Celf3 CUGBP Elav-like family member 3 in Mus musculus

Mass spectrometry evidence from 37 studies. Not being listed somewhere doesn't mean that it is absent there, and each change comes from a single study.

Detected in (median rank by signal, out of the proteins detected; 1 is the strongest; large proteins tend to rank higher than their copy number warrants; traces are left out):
cortex | rank 2500 of 6700 (1 study)
primary neurons | rank 3100 of 9200 (1 study)
pancreatic epithelial cells | rank 2400 of 5400 (1 study)
MIN6 cells | rank 3200 of 8300 (1 study)
retina | rank 3300 of 7300 (3 studies, 3000 to 3900)
neuroblastoma tumor | rank 3800 of 8200 (2 studies, 3500 to 4000)
pancreatic islets | rank 3800 of 8400 (3 studies, 3200 to 4100)
cortical neurons | rank 3400 of 6200 (4 studies, 2000 to 4500)
hippocampus | rank 3600 of 6800 (7 studies, 3000 to 5400)
hippocampal neurons | rank 3800 of 7300 (2 studies, 3500 to 4000)
Neuro-2a cells | rank 3900 of 7200 (2 studies, 3700 to 4100)
cerebral cortex | rank 4200 of 7100 (4 studies, 3400 to 5500)
striatum | rank 4700 of 8300 (2 studies, 4300 to 5000)
brain | rank 5100 of 7600 (4 studies, 1900 to 6100)

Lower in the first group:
brain of C57BL/6J mice | 4 weeks vs 1 week of age | 1.9-fold (n=9)

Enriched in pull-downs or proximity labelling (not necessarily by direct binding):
RNA-bound peptides from brain cells of 12-week-old wild-type and R6/2 Huntington's disease model mice | UV cross-linked vs non-cross-linked, R6/2 model | quantified only in HD UV (n=5)
lysates of differentiated mouse CAD cells | NET RNA probe pull-down vs FLUC RNA probe pull-down | quantified only in CAD NET (n=4)
biotin-phenol proximity-labeled streptavidin pull-downs from AAV-infected primary mouse cortical neurons | APEX2-CDK3 proximity labeling vs control AAV | 3.4-fold (n=3)